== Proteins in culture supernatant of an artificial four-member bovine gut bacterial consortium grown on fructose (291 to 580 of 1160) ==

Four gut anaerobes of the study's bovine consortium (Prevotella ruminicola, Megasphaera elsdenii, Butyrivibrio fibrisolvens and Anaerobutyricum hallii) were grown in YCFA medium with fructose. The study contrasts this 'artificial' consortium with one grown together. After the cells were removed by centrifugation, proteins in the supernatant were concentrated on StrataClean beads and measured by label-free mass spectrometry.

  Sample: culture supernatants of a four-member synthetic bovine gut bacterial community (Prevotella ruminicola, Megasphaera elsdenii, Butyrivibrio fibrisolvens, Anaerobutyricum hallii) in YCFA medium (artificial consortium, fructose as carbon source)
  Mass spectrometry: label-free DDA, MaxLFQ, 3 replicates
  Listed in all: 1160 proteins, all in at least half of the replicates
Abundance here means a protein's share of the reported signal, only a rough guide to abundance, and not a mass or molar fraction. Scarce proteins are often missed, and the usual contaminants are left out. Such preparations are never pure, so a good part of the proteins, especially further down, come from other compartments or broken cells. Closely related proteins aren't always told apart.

rank	gene_or_accession	description	organism	abundance (%)	detected_in
291	SHI10804.1	glucosamine--fructose-6-phosphate aminotransferase (isomerizing)	Butyrivibrio fibrisolvens	0.066	3/3
292	SHI11186.1	hypothetical protein SAMN02745229_01472	Butyrivibrio fibrisolvens	0.066	3/3
293	SHH82445.1	diaminopimelate decarboxylase	Butyrivibrio fibrisolvens	0.066	3/3
294	SHH52657.1	1-phosphofructokinase	Butyrivibrio fibrisolvens	0.066	3/3
295	SHH48242.1	large subunit ribosomal protein L19	Butyrivibrio fibrisolvens	0.066	3/3
296	AVO74049.1	hypothetical protein C6362_03290	Megasphaera elsdenii	0.065	3/3
297	WP_013064302.1	biopolymer transporter ExbD		0.065	3/3
298	WP_013064312.1	3-methyl-2-oxobutanoate dehydrogenase subunit VorB	Prevotella ruminicola	0.065	3/3
299	SHH46515.1	lactaldehyde reductase	Butyrivibrio fibrisolvens	0.064	3/3
300	WP_013063372.1	NADP-specific glutamate dehydrogenase		0.064	3/3
301	SHI15256.1	small subunit ribosomal protein S2	Butyrivibrio fibrisolvens	0.063	3/3
302	SHI29565.1	alpha-glucosidase	Butyrivibrio fibrisolvens	0.063	3/3
303	SHI03398.1	asparagine synthase (glutamine-hydrolysing)	Butyrivibrio fibrisolvens	0.063	3/3
304	WP_013064474.1	cell envelope biogenesis protein LolA	Prevotella ruminicola	0.062	3/3
305	SHI24166.1	DNA-binding regulatory protein, YebC/PmpR family	Butyrivibrio fibrisolvens	0.062	3/3
306	SHH54537.1	hypothetical protein SAMN02745229_00632	Butyrivibrio fibrisolvens	0.062	3/3
307	AVO75013.1	ribosome-associated translation inhibitor RaiA	Megasphaera elsdenii	0.061	3/3
308	SHI22864.1	branched-chain amino acid aminotransferase	Butyrivibrio fibrisolvens	0.061	3/3
309	WP_013064299.1	galactokinase		0.061	3/3
310	SHI26074.1	adenosylhomocysteine nucleosidase	Butyrivibrio fibrisolvens	0.061	3/3
311	SHI94966.1	hypothetical protein SAMN02745229_03882	Butyrivibrio fibrisolvens	0.06	3/3
312	SHH69842.1	Listeria/Bacterioides repeat-containing protein	Butyrivibrio fibrisolvens	0.06	3/3
313	WP_013064696.1	TonB-dependent receptor	Prevotella ruminicola	0.059	3/3
314	WP_013063198.1	hypothetical protein		0.059	3/3
315	SHI24356.1	isocitrate dehydrogenase (NADP)	Butyrivibrio fibrisolvens	0.059	3/3
316	SHI27058.1	large subunit ribosomal protein L24	Butyrivibrio fibrisolvens	0.059	3/3
317	SHI29492.1	raffinose/stachyose/melibiose transport system substrate-binding protein	Butyrivibrio fibrisolvens	0.058	3/3
318	AVO74322.1	phosphate acetyltransferase	Megasphaera elsdenii	0.057	3/3
319	SHI27087.1	large subunit ribosomal protein L18	Butyrivibrio fibrisolvens	0.057	3/3
320	AVO74033.1	regulator	Megasphaera elsdenii	0.057	3/3
321	SHI58143.1	LD-carboxypeptidase LdcB, LAS superfamily	Butyrivibrio fibrisolvens	0.057	3/3
322	WP_148214881.1	family 78 glycoside hydrolase catalytic domain	Prevotella ruminicola	0.057	3/3
323	SHI36478.1	SH3 domain-containing protein	Butyrivibrio fibrisolvens	0.057	3/3
324	SHI86308.1	putative endopeptidase	Butyrivibrio fibrisolvens	0.057	3/3
325	WP_013065084.1	DNA-binding protein	Prevotella ruminicola	0.057	3/3
326	WP_143040062.1	SusC/RagA family TonB-linked outer membrane protein	Prevotella ruminicola	0.057	3/3
327	SHI43912.1	dihydroorotate dehydrogenase (NAD+) catalytic subunit	Butyrivibrio fibrisolvens	0.057	3/3
328	SHI26006.1	Fe-S cluster assembly ATP-binding protein	Butyrivibrio fibrisolvens	0.057	3/3
329	WP_013063888.1	tetratricopeptide repeat protein	Prevotella ruminicola	0.056	3/3
330	SHI11888.1	dinuclear metal center protein, YbgI/SA1388 family	Butyrivibrio fibrisolvens	0.056	3/3
331	SHH52740.1	phosphocarrier protein	Butyrivibrio fibrisolvens	0.056	3/3
332	SHI47346.1	carbamoyl-phosphate synthase small subunit	Butyrivibrio fibrisolvens	0.056	3/3
333	SHI20070.1	dipeptidase	Butyrivibrio fibrisolvens	0.056	3/3
334	WP_013065513.1	IMP cyclohydrolase		0.056	3/3
335	WP_013065434.1	chaperonin GroEL		0.056	3/3
336	SHJ09866.1	exodeoxyribonuclease-3	Butyrivibrio fibrisolvens	0.056	3/3
337	SHH88963.1	hypothetical protein SAMN02745229_01087	Butyrivibrio fibrisolvens	0.056	3/3
338	SHI26885.1	peptide chain release factor 2	Butyrivibrio fibrisolvens	0.055	3/3
339	SHJ03756.1	dTDP-4-dehydrorhamnose 3,5-epimerase	Butyrivibrio fibrisolvens	0.055	3/3
340	SHH53624.1	elongation factor P	Butyrivibrio fibrisolvens	0.055	2/3
341	SHH58513.1	beta-glucosidase	Butyrivibrio fibrisolvens	0.055	3/3
342	WP_013065663.1	superoxide dismutase	Prevotella ruminicola	0.054	3/3
343	SHH68075.1	3'-5' exoribonuclease	Butyrivibrio fibrisolvens	0.054	3/3
344	AVO74149.1	hypothetical protein C6362_03915	Megasphaera elsdenii	0.054	2/3
345	WP_013065343.1	peptidylprolyl isomerase		0.054	3/3
346	SHI04569.1	L-threonylcarbamoyladenylate synthase	Butyrivibrio fibrisolvens	0.053	3/3
347	SHJ00265.1	hypothetical protein SAMN02745229_03958	Butyrivibrio fibrisolvens	0.053	3/3
348	SHH68137.1	DNA-binding transcriptional regulator, Lrp family	Butyrivibrio fibrisolvens	0.053	3/3
349	SHH42804.1	hypothetical protein SAMN02745229_00422	Butyrivibrio fibrisolvens	0.053	3/3
350	SHI34871.1	Alpha galactosidase A	Butyrivibrio fibrisolvens	0.053	3/3
351	WP_143040111.1	CUB domain-containing protein	Prevotella ruminicola	0.053	3/3
352	SHI24413.1	3-phosphoshikimate 1-carboxyvinyltransferase	Butyrivibrio fibrisolvens	0.052	3/3
353	SHI47077.1	arabinogalactan oligomer / maltooligosaccharide transport system permease protein	Butyrivibrio fibrisolvens	0.052	3/3
354	SHH87810.1	tyrosyl-tRNA synthetase	Butyrivibrio fibrisolvens	0.051	3/3
355	WP_013063733.1	SusD/RagB family nutrient-binding outer membrane lipoprotein	Prevotella ruminicola	0.051	3/3
356	SHJ13847.1	hypothetical protein SAMN02745229_04142, partial	Butyrivibrio fibrisolvens	0.051	3/3
357	WP_013064074.1	AhpC/TSA family protein		0.051	3/3
358	WP_013065496.1	triose-phosphate isomerase		0.051	3/3
359	SHI56469.1	spoIIIJ-associated protein	Butyrivibrio fibrisolvens	0.05	3/3
360	WP_013064300.1	RagB/SusD family nutrient uptake outer membrane protein	Prevotella ruminicola	0.05	3/3
361	SHI12585.1	O-acetylhomoserine (thiol)-lyase	Butyrivibrio fibrisolvens	0.05	3/3
362	AVO74417.1	elongation factor G	Megasphaera elsdenii	0.05	3/3
363	SHI36110.1	uncharacterized protein SAMN02745229_02969	Butyrivibrio fibrisolvens	0.05	3/3
364	WP_013065376.1	alpha/beta hydrolase		0.05	3/3
365	SHI11530.1	translation initiation factor IF-3	Butyrivibrio fibrisolvens	0.05	3/3
366	WP_080517182.1	DUF3868 domain-containing protein	Prevotella ruminicola	0.05	3/3
367	SHI90179.1	methionyl-tRNA formyltransferase	Butyrivibrio fibrisolvens	0.049	3/3
368	SHI51999.1	glucokinase	Butyrivibrio fibrisolvens	0.049	3/3
369	AVO74101.1	butyryl-CoA:acetate CoA-transferase	Megasphaera elsdenii	0.049	3/3
370	AVO74443.1	adenylate kinase	Megasphaera elsdenii	0.049	3/3
371	SHI16806.1	beta-N-acetylhexosaminidase	Butyrivibrio fibrisolvens	0.049	3/3
372	SHI22836.1	3-isopropylmalate/(R)-2-methylmalate dehydratase large subunit	Butyrivibrio fibrisolvens	0.049	3/3
373	AVO74076.1	50S ribosomal protein L1	Megasphaera elsdenii	0.049	2/3
374	SHI59001.1	translation initiation factor IF-2	Butyrivibrio fibrisolvens	0.048	3/3
375	SHI28895.1	type III pantothenate kinase	Butyrivibrio fibrisolvens	0.048	3/3
376	WP_013065667.1	50S ribosomal protein L5		0.048	3/3
377	SHI03517.1	hypothetical protein SAMN02745229_01335	Butyrivibrio fibrisolvens	0.048	3/3
378	WP_013064198.1	polyribonucleotide nucleotidyltransferase	Prevotella ruminicola	0.048	3/3
379	WP_013065257.1	phosphoglycerate kinase		0.048	3/3
380	SHI36203.1	methionine adenosyltransferase	Butyrivibrio fibrisolvens	0.048	3/3
381	SHH41724.1	Membrane protease subunit, stomatin/prohibitin family, contains C-terminal Zn-ribbon domain	Butyrivibrio fibrisolvens	0.048	3/3
382	SHI27005.1	large subunit ribosomal protein L4	Butyrivibrio fibrisolvens	0.047	2/3
383	SHH46662.1	methylglyoxal synthase	Butyrivibrio fibrisolvens	0.047	3/3
384	SHI27037.1	large subunit ribosomal protein L16	Butyrivibrio fibrisolvens	0.047	3/3
385	SHI04327.1	glucose-1-phosphate adenylyltransferase	Butyrivibrio fibrisolvens	0.047	3/3
386	WP_013065248.1	MaoC family dehydratase		0.047	3/3
387	SHI27080.1	large subunit ribosomal protein L6	Butyrivibrio fibrisolvens	0.047	3/3
388	SHJ03314.1	hypothetical protein SAMN02745229_04003	Butyrivibrio fibrisolvens	0.046	3/3
389	WP_013064329.1	50S ribosomal protein L9		0.046	3/3
390	WP_013064382.1	RagB/SusD family nutrient uptake outer membrane protein	Prevotella ruminicola	0.046	3/3
391	WP_033151233.1	ketol-acid reductoisomerase		0.046	3/3
392	SHH88205.1	dUTP pyrophosphatase	Butyrivibrio fibrisolvens	0.045	3/3
393	AVO73523.1	crotonase	Megasphaera elsdenii	0.045	3/3
394	AVO74422.1	50S ribosomal protein L3	Megasphaera elsdenii	0.045	2/3
395	WP_013063631.1	30S ribosomal protein S1		0.045	3/3
396	SHI29915.1	trigger factor	Butyrivibrio fibrisolvens	0.045	3/3
397	SHH03631.1	glutamate synthase (NADPH/NADH) small chain	Butyrivibrio fibrisolvens	0.045	3/3
398	SHH13067.1	conserved hypothetical protein, ribA/ribD-fused	Butyrivibrio fibrisolvens	0.045	3/3
399	AVO74380.1	hypothetical protein C6362_05210	Megasphaera elsdenii	0.044	3/3
400	WP_074683860.1	hypothetical protein	Prevotella ruminicola	0.044	3/3
401	WP_013063602.1	phosphate acetyltransferase	Prevotella ruminicola	0.044	3/3
402	SHI04531.1	uracil phosphoribosyltransferase	Butyrivibrio fibrisolvens	0.044	3/3
403	SHH87629.1	TldD protein	Butyrivibrio fibrisolvens	0.044	3/3
404	SHI27149.1	small subunit ribosomal protein S4	Butyrivibrio fibrisolvens	0.044	3/3
405	SHI12658.1	6-phosphofructokinase 1	Butyrivibrio fibrisolvens	0.043	3/3
406	SHI43864.1	dihydroorotate dehydrogenase electron transfer subunit	Butyrivibrio fibrisolvens	0.043	3/3
407	WP_013063574.1	30S ribosomal protein S6		0.042	3/3
408	WP_013064305.1	RagB/SusD family nutrient uptake outer membrane protein	Prevotella ruminicola	0.042	3/3
409	WP_013065726.1	50S ribosomal protein L25/general stress protein Ctc	Prevotella ruminicola	0.042	3/3
410	SHI15931.1	adenine phosphoribosyltransferase	Butyrivibrio fibrisolvens	0.042	2/3
411	WP_013064994.1	DNA polymerase III subunit beta		0.042	3/3
412	WP_013064972.1	protein translocase subunit SecDF	Prevotella ruminicola	0.041	3/3
413	WP_033149489.1	50S ribosomal protein L18		0.041	3/3
414	SHH03162.1	chorismate synthase	Butyrivibrio fibrisolvens	0.041	3/3
415	SHI25606.1	2-dehydro-3-deoxyphosphogluconate aldolase / (4S)-4-hydroxy-2-oxoglutarate aldolase	Butyrivibrio fibrisolvens	0.041	3/3
416	SHH13721.1	CxxC motif-containing protein	Butyrivibrio fibrisolvens	0.041	3/3
417	WP_013065223.1	electron transfer flavoprotein subunit alpha/FixB family protein	Prevotella ruminicola	0.041	3/3
418	WP_013064235.1	orotate phosphoribosyltransferase		0.041	3/3
419	SHH40870.1	recombination protein RecA	Butyrivibrio fibrisolvens	0.041	3/3
420	SHI12888.1	Respiratory-chain NADH dehydrogenase, subunit	Butyrivibrio fibrisolvens	0.041	3/3
421	WP_013064524.1	3-oxoacyl-[acyl-carrier-protein] reductase	Prevotella ruminicola	0.041	3/3
422	SHI51948.1	Hpr(Ser) kinase/phosphatase	Butyrivibrio fibrisolvens	0.04	3/3
423	AVO74130.1	cobalt chelatase	Megasphaera elsdenii	0.04	2/3
424	SHI49258.1	3-oxoacyl-[acyl-carrier-protein] synthase II	Butyrivibrio fibrisolvens	0.04	3/3
425	SHH43026.1	nicotinate phosphoribosyltransferase	Butyrivibrio fibrisolvens	0.04	3/3
426	SHI73170.1	CDP-glycerol glycerophosphotransferase	Butyrivibrio fibrisolvens	0.04	3/3
427	WP_013063032.1	acyl-CoA carboxylase subunit beta	Prevotella ruminicola	0.04	3/3
428	WP_013063203.1	elongation factor G		0.04	3/3
429	SHI18534.1	Uncharacterized protein, pyridoxamine 5'-phosphate oxidase (PNPOx-like) family	Butyrivibrio fibrisolvens	0.04	3/3
430	SHH13802.1	glycerol-3-phosphate dehydrogenase	Butyrivibrio fibrisolvens	0.04	3/3
431	WP_143040106.1	hypothetical protein	Prevotella ruminicola	0.039	3/3
432	SHI26927.1	large subunit ribosomal protein L1	Butyrivibrio fibrisolvens	0.039	3/3
433	SHI03142.1	Radical SAM superfamily enzyme YgiQ, UPF0313 family	Butyrivibrio fibrisolvens	0.039	3/3
434	SHI21986.1	Putative restriction endonuclease	Butyrivibrio fibrisolvens	0.039	2/3
435	AVO74434.1	50S ribosomal protein L5	Megasphaera elsdenii	0.039	2/3
436	SHI29284.1	prolyl-tRNA synthetase	Butyrivibrio fibrisolvens	0.039	3/3
437	SHI04428.1	ribose-phosphate pyrophosphokinase	Butyrivibrio fibrisolvens	0.039	3/3
438	SHI31646.1	UDP-4-amino-4,6-dideoxy-N-acetyl-beta-L-altrosamine transaminase	Butyrivibrio fibrisolvens	0.038	3/3
439	SHH41264.1	DNA-binding response regulator, LytR/AlgR family	Butyrivibrio fibrisolvens	0.038	3/3
440	SHH87880.1	purine-nucleoside phosphorylase	Butyrivibrio fibrisolvens	0.038	2/3
441	WP_013065477.1	fucose isomerase	Prevotella ruminicola	0.038	3/3
442	WP_143040096.1	alpha-N-arabinofuranosidase	Prevotella ruminicola	0.038	3/3
443	SHH02806.1	1,4-alpha-glucan branching enzyme	Butyrivibrio fibrisolvens	0.038	3/3
444	WP_013065107.1	serine hydroxymethyltransferase		0.038	3/3
445	SHI82196.1	ribose transport system substrate-binding protein	Butyrivibrio fibrisolvens	0.038	3/3
446	AVO75334.1	6,7-dimethyl-8-ribityllumazine synthase	Megasphaera elsdenii	0.038	3/3
447	WP_013065627.1	type II 3-dehydroquinate dehydratase		0.038	2/3
448	SHI85344.1	Xaa-Pro aminopeptidase	Butyrivibrio fibrisolvens	0.037	3/3
449	SHI56194.1	DNA polymerase-3 subunit beta	Butyrivibrio fibrisolvens	0.037	3/3
450	WP_143040171.1	hypothetical protein	Prevotella ruminicola	0.037	3/3
451	SHH67973.1	DNA-binding response regulator, OmpR family, contains REC and winged-helix (wHTH) domain	Butyrivibrio fibrisolvens	0.037	2/3
452	WP_013063855.1	acyl-CoA dehydrogenase	Prevotella ruminicola	0.037	3/3
453	SHH94308.1	RNA polymerase Rpb6	Butyrivibrio fibrisolvens	0.037	2/3
454	WP_013064326.1	succinate dehydrogenase/fumarate reductase iron-sulfur subunit	Prevotella ruminicola	0.037	3/3
455	AVO73558.1	PLP-dependent aminotransferase family protein	Megasphaera elsdenii	0.037	3/3
456	WP_013063640.1	pyruvate, phosphate dikinase	Prevotella ruminicola	0.037	3/3
457	SHJ07053.1	hypothetical protein SAMN02745229_04058	Butyrivibrio fibrisolvens	0.037	3/3
458	SHH43197.1	TIGR03943 family protein	Butyrivibrio fibrisolvens	0.036	3/3
459	SHI26968.1	small subunit ribosomal protein S7	Butyrivibrio fibrisolvens	0.036	3/3
460	SHH58004.1	L-serine dehydratase	Butyrivibrio fibrisolvens	0.036	3/3
461	SHH82476.1	DNA-binding transcriptional regulator, MocR family, contains an aminotransferase domain	Butyrivibrio fibrisolvens	0.036	3/3
462	WP_013065156.1	serine--tRNA ligase		0.036	3/3
463	SHI11967.1	protein of unknown function	Butyrivibrio fibrisolvens	0.036	3/3
464	WP_013064878.1	TerD family protein	Prevotella ruminicola	0.036	3/3
465	WP_014016799.1	class II fructose-1,6-bisphosphate aldolase		0.036	3/3
466	SHH48798.1	GTP-binding protein	Butyrivibrio fibrisolvens	0.036	3/3
467	WP_013064364.1	hypothetical protein		0.036	3/3
468	WP_013063140.1	50S ribosomal protein L28		0.036	3/3
469	SHH47805.1	threonine dehydratase	Butyrivibrio fibrisolvens	0.036	3/3
470	SHI18262.1	hypothetical protein SAMN02745229_01900	Butyrivibrio fibrisolvens	0.035	3/3
471	WP_013065631.1	tellurium resistance protein	Prevotella ruminicola	0.035	3/3
472	SHI46371.1	orotate phosphoribosyltransferase	Butyrivibrio fibrisolvens	0.035	3/3
473	SHH88752.1	Cystathionine beta-lyase family protein involved in aluminum resistance	Butyrivibrio fibrisolvens	0.035	3/3
474	AVO75282.1	30S ribosomal protein S2	Megasphaera elsdenii	0.035	3/3
475	SHI29268.1	Uncharacterized conserved protein YaaN involved in tellurite resistance	Butyrivibrio fibrisolvens	0.035	3/3
476	SHI26876.1	preprotein translocase subunit SecA	Butyrivibrio fibrisolvens	0.035	3/3
477	SHI35611.1	multiple sugar transport system substrate-binding protein	Butyrivibrio fibrisolvens	0.035	3/3
478	SHI91511.1	Putative TM nitroreductase	Butyrivibrio fibrisolvens	0.035	3/3
479	SHI27194.1	large subunit ribosomal protein L13	Butyrivibrio fibrisolvens	0.035	2/3
480	SHH84648.1	Transglutaminase-like superfamily protein	Butyrivibrio fibrisolvens	0.034	3/3
481	SHH12914.1	phosphoglycerate mutase	Butyrivibrio fibrisolvens	0.034	3/3
482	SHI83163.1	hypothetical protein SAMN02745229_03710	Butyrivibrio fibrisolvens	0.034	2/3
483	WP_013065181.1	peptidase C69	Prevotella ruminicola	0.034	3/3
484	SHH92879.1	Methyltransferase domain-containing protein	Butyrivibrio fibrisolvens	0.034	2/3
485	SHI26057.1	CubicO group peptidase, beta-lactamase class C family	Butyrivibrio fibrisolvens	0.034	3/3
486	SHI26994.1	SSU ribosomal protein S10P	Butyrivibrio fibrisolvens	0.034	3/3
487	SHI27106.1	large subunit ribosomal protein L15	Butyrivibrio fibrisolvens	0.034	3/3
488	SHJ12158.1	hypothetical protein SAMN02745229_04124, partial	Butyrivibrio fibrisolvens	0.034	3/3
489	WP_033150862.1	bifunctional 4-hydroxy-2-oxoglutarate aldolase/2-dehydro-3-deoxy-phosphogluconate aldolase		0.034	3/3
490	AVO73819.1	BREX-3 system P-loop-containing protein BrxF	Megasphaera elsdenii	0.033	3/3
491	WP_041385547.1	transketolase	Prevotella ruminicola	0.033	3/3
492	WP_013065318.1	thioredoxin	Prevotella ruminicola	0.033	3/3
493	WP_013063360.1	50S ribosomal protein L13		0.033	3/3
494	WP_033149361.1	tetratricopeptide repeat protein		0.033	2/3
495	WP_013064777.1	molecular chaperone DnaK	Prevotella ruminicola	0.033	3/3
496	SHH94175.1	starch synthase	Butyrivibrio fibrisolvens	0.033	3/3
497	WP_013064295.1	STAS domain-containing protein		0.033	3/3
498	SHI52765.1	CubicO group peptidase, beta-lactamase class C family	Butyrivibrio fibrisolvens	0.033	3/3
499	WP_013064534.1	glucose-6-phosphate isomerase	Prevotella ruminicola	0.033	3/3
500	SHH68005.1	DNA mismatch repair protein MutS2	Butyrivibrio fibrisolvens	0.033	2/3
501	WP_013063152.1	elongation factor G	Prevotella ruminicola	0.033	3/3
502	WP_033149670.1	efflux RND transporter periplasmic adaptor subunit		0.033	3/3
503	SHI25149.1	hypothetical protein SAMN02745229_02405	Butyrivibrio fibrisolvens	0.032	3/3
504	AVO75199.1	hypothetical protein C6362_09745	Megasphaera elsdenii	0.032	2/3
505	SHI20554.1	hypothetical protein SAMN02745229_02067	Butyrivibrio fibrisolvens	0.032	3/3
506	SHI03775.1	carbamoyl-phosphate synthase large subunit	Butyrivibrio fibrisolvens	0.032	3/3
507	AVO74884.1	FAD-binding oxidoreductase	Megasphaera elsdenii	0.032	3/3
508	AVO75000.1	aspartate kinase	Megasphaera elsdenii	0.032	2/3
509	SHI72841.1	serine O-acetyltransferase	Butyrivibrio fibrisolvens	0.032	3/3
510	WP_013065641.1	nucleotidyltransferase		0.032	3/3
511	SHI69635.1	starch phosphorylase	Butyrivibrio fibrisolvens	0.032	3/3
512	AVO74287.1	pyruvate kinase	Megasphaera elsdenii	0.032	3/3
513	SHI46573.1	phosphoribosylglycinamide formyltransferase-1	Butyrivibrio fibrisolvens	0.032	3/3
514	AVO74491.1	carbamoyl-phosphate synthase large subunit	Megasphaera elsdenii	0.032	2/3
515	WP_013065233.1	50S ribosomal protein L19		0.032	3/3
516	WP_013065701.1	DUF4468 domain-containing protein	Prevotella ruminicola	0.031	3/3
517	WP_013064754.1	DUF4980 domain-containing protein	Prevotella ruminicola	0.031	3/3
518	SHH82284.1	two-component system, chemotaxis family, response regulator CheV	Butyrivibrio fibrisolvens	0.031	3/3
519	SHI98010.1	phosphoglucosamine mutase	Butyrivibrio fibrisolvens	0.031	3/3
520	SHI05094.1	small subunit ribosomal protein S1	Butyrivibrio fibrisolvens	0.031	3/3
521	SHI23166.1	N-acetylmuramoyl-L-alanine amidase	Butyrivibrio fibrisolvens	0.031	3/3
522	SHH42980.1	Nicotinamidase-related amidase	Butyrivibrio fibrisolvens	0.031	2/3
523	SHI03706.1	UDP-N-acetyl-D-galactosamine dehydrogenase	Butyrivibrio fibrisolvens	0.031	3/3
524	SHI92127.1	molecular chaperone Hsp33	Butyrivibrio fibrisolvens	0.031	3/3
525	SHI26080.1	S-ribosylhomocysteine lyase /quorum-sensing autoinducer 2 (AI-2) synthesis protein LuxS	Butyrivibrio fibrisolvens	0.031	3/3
526	SHI17719.1	histidinol-phosphate aminotransferase	Butyrivibrio fibrisolvens	0.031	3/3
527	SHI92164.1	diaminopimelate epimerase	Butyrivibrio fibrisolvens	0.031	3/3
528	SHI25403.1	hypothetical protein SAMN02745229_02442	Butyrivibrio fibrisolvens	0.031	3/3
529	WP_013064028.1	electron transfer flavoprotein subunit beta/FixA family protein		0.03	3/3
530	SHH69207.1	Alcohol dehydrogenase, class IV	Butyrivibrio fibrisolvens	0.03	3/3
531	SHI25488.1	DNA-binding response regulator, OmpR family, contains REC and winged-helix (wHTH) domain	Butyrivibrio fibrisolvens	0.03	3/3
532	WP_013064542.1	30S ribosomal protein S3		0.03	2/3
533	WP_013065673.1	DUF2807 domain-containing protein	Prevotella ruminicola	0.03	3/3
534	SHI23093.1	hypothetical protein SAMN02745229_02239	Butyrivibrio fibrisolvens	0.03	3/3
535	SHH14371.1	phosphopantothenoylcysteine decarboxylase / phosphopantothenate--cysteine ligase	Butyrivibrio fibrisolvens	0.03	3/3
536	WP_041386157.1	DUF4923 family protein		0.03	3/3
537	SHH66576.1	4-deoxy-L-threo-5-hexosulose-uronate ketol-isomerase	Butyrivibrio fibrisolvens	0.03	3/3
538	SHH88801.1	rod shape-determining protein MreB	Butyrivibrio fibrisolvens	0.03	3/3
539	SHI23198.1	ATP phosphoribosyltransferase regulatory subunit	Butyrivibrio fibrisolvens	0.03	3/3
540	SHI18868.1	GAF domain-containing protein	Butyrivibrio fibrisolvens	0.03	3/3
541	SHH89614.1	glucose-6-phosphate isomerase	Butyrivibrio fibrisolvens	0.03	3/3
542	SHI29034.1	methionyl aminopeptidase	Butyrivibrio fibrisolvens	0.03	3/3
543	WP_013064765.1	30S ribosomal protein S18		0.03	3/3
544	WP_096239574.1	bifunctional 4-hydroxy-3-methylbut-2-enyl diphosphate reductase/30S ribosomal protein S1	Anaerobutyricum hallii	0.029	2/3
545	WP_013063397.1	carbohydrate kinase	Prevotella ruminicola	0.029	2/3
546	SHH41302.1	hypothetical protein SAMN02745229_00379	Butyrivibrio fibrisolvens	0.029	3/3
547	SHI20055.1	UDP-N-acetylmuramoyl-tripeptide--D-alanyl-D-alanine ligase	Butyrivibrio fibrisolvens	0.029	3/3
548	AVO74181.1	phosphoenolpyruvate--protein phosphotransferase	Megasphaera elsdenii	0.029	2/3
549	AVO73520.1	nucleotide exchange factor GrpE	Megasphaera elsdenii	0.029	2/3
550	WP_041386844.1	insulinase family protein	Prevotella ruminicola	0.029	3/3
551	WP_143040162.1	M13 family metallopeptidase	Prevotella ruminicola	0.029	3/3
552	SHI18329.1	protein of unknown function	Butyrivibrio fibrisolvens	0.029	3/3
553	WP_013065548.1	methylmalonyl-CoA mutase small subunit	Prevotella ruminicola	0.029	3/3
554	AVO75044.1	acetate kinase	Megasphaera elsdenii	0.029	3/3
555	SHH89006.1	cell division inhibitor SepF	Butyrivibrio fibrisolvens	0.029	3/3
556	SHI13865.1	LL-diaminopimelate aminotransferase apoenzyme	Butyrivibrio fibrisolvens	0.029	3/3
557	SHJ05297.1	Putative cell wall binding repeat-containing protein	Butyrivibrio fibrisolvens	0.029	3/3
558	SHI62044.1	Protein N-acetyltransferase, RimJ/RimL family	Butyrivibrio fibrisolvens	0.029	3/3
559	SHI23218.1	imidazoleglycerol-phosphate dehydratase	Butyrivibrio fibrisolvens	0.028	3/3
560	SHI17362.1	flagellin	Butyrivibrio fibrisolvens	0.028	3/3
561	SHI29155.1	carbohydrate diacid regulator	Butyrivibrio fibrisolvens	0.028	3/3
562	AVO74432.1	50S ribosomal protein L14	Megasphaera elsdenii	0.028	3/3
563	WP_080517169.1	Do family serine endopeptidase	Prevotella ruminicola	0.028	3/3
564	WP_013063522.1	DUF4960 domain-containing protein		0.028	3/3
565	WP_041386837.1	2-oxoacid:acceptor oxidoreductase subunit alpha	Prevotella ruminicola	0.028	3/3
566	AVO74959.1	Fe-S cluster assembly ATPase SufC	Megasphaera elsdenii	0.028	3/3
567	AVO74792.1	cell division protein FtsZ	Megasphaera elsdenii	0.028	2/3
568	SHI71044.1	methylthioribose-1-phosphate isomerase	Butyrivibrio fibrisolvens	0.028	3/3
569	SHI22488.1	hypothetical protein SAMN02745229_02192	Butyrivibrio fibrisolvens	0.028	3/3
570	AVO74031.1	serine dehydratase subunit alpha family protein	Megasphaera elsdenii	0.028	2/3
571	SHH43156.1	Cobalamin synthesis protein cobW C-terminal domain-containing protein	Butyrivibrio fibrisolvens	0.027	3/3
572	SHH43614.1	small subunit ribosomal protein S20	Butyrivibrio fibrisolvens	0.027	3/3
573	SHH87656.1	PmbA protein	Butyrivibrio fibrisolvens	0.027	3/3
574	WP_041385890.1	leucine-rich repeat protein	Prevotella ruminicola	0.027	3/3
575	SHJ04735.1	glutamate-5-semialdehyde dehydrogenase	Butyrivibrio fibrisolvens	0.027	3/3
576	WP_013065342.1	TonB-dependent receptor	Prevotella ruminicola	0.027	3/3
577	SHI28345.1	glucose-1-phosphate thymidylyltransferase	Butyrivibrio fibrisolvens	0.027	3/3
578	AVO74799.1	hypothetical protein C6362_07570	Megasphaera elsdenii	0.027	3/3
579	WP_013063016.1	50S ribosomal protein L4	Prevotella ruminicola	0.027	3/3
580	recA	Protein RecA	Xylanibacter ruminicola	0.027	2/3